## Plasmodium falciparum V-type proton ATPase subunit a, putative (PF3D7_0806800)

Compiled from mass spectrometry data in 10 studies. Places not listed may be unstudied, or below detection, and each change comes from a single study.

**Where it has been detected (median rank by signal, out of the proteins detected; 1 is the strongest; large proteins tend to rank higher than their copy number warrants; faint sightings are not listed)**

* gametocytes [#140 of 4300 (1 study)]
* cultured cells [#380 of 3500 (3 studies, 250 to 390)]
* cultured cells (Plasmodium falciparum with Homo sapiens) [#340 of 2500 (1 study)]
* stage V gametocytes [#330 of 2300 (1 study)]
* asexual blood stage (Plasmodium falciparum with Homo sapiens) [#710 of 5900 (1 study)]

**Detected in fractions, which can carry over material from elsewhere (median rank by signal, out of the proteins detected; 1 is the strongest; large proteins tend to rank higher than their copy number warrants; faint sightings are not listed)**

* gametocytes, 25-35% sucrose fraction [#31 of 1600 (1 study)]
* gametocytes, 45-60% sucrose fraction [#90 of 1700 (1 study)]
* gametocytes, 35-45% sucrose fraction [#92 of 1700 (1 study)]

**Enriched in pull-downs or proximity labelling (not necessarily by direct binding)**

* rapalog vs no rapalog (C-terminal miniTurbo) — streptavidin pull-downs from asynchronous blood-stage Plasmodium falciparum parasites with endogenously tagged AP4 mu subunit and C-terminally fused miniTurbo — 2.7x (n=2)
* rapalog vs no rapalog (N-terminal miniTurbo) — streptavidin pull-downs from asynchronous blood-stage Plasmodium falciparum parasites with endogenously tagged AP4 mu subunit and N-terminally fused miniTurbo — 2.3x (n=2)
* probe 1590 pull-down vs DMSO control — probe pull-downs from saponin-freed Plasmodium falciparum 3D7 blood-stage parasites — quantified only in probe 1590 (n=3)
* probe 1591 pull-down vs DMSO control — probe pull-downs from saponin-freed Plasmodium falciparum 3D7 blood-stage parasites — quantified only in probe 1591 (n=3)
* Pfs230-FLAG pull-down vs wild-type (untagged) pull-down — anti-FLAG pull-downs from stage V gametocytes of Plasmodium falciparum NF54/iGP2 — 3.1x (n=3)